**ZEAMMB73_Zm00001d020669 (Formate tetrahyrofolate ligase), Zea mays**

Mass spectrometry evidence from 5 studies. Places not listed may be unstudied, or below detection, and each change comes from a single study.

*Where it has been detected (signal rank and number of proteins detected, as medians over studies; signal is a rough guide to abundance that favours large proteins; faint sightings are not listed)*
* root: no. 380 of 1600 (2 studies, 310 to 440)
* root (Zea mays with Herbaspirillum seropedicae): no. 360 of 1000 (1 study)
* leaf: no. 1000 of 1700 (1 study)

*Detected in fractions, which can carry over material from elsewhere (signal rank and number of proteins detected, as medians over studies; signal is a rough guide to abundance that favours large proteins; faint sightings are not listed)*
* leaf, depleted of abundant proteins: no. 430 of 2100 (1 study)

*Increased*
* roots of maize seedlings (var. Dekalb 7815) grown in CaCl2 solution | Herbaspirillum seropedicae HRC54 inoculation vs uninoculated | 1.6× (n=3)